**Tyrosine--tRNA ligase (I79_006897), Cricetulus griseus**

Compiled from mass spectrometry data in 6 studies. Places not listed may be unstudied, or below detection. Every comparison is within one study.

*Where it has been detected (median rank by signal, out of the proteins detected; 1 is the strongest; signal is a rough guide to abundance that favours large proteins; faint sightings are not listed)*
- V79 cells; rank 83 of 2200 (1 study)
- CHO-K1 cells; rank 400 of 4400 (3 studies, 180 to 680)
- CHO-K1GS cells; rank 1400 of 4700 (1 study)

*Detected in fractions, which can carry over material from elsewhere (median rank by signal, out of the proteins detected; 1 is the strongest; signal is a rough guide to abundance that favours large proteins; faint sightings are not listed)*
- CHO cells, culture medium; rank 220 of 1400 (1 study)
- CHO cells, subcellular fractions pooled; rank 680 of 4600 (1 study)

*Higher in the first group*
- non-antibody-producing CHO-K1GS cells grown in shake-flask culture; stationary phase (168 h) vs exponential growth phase (96 h): 1.8× (n=4)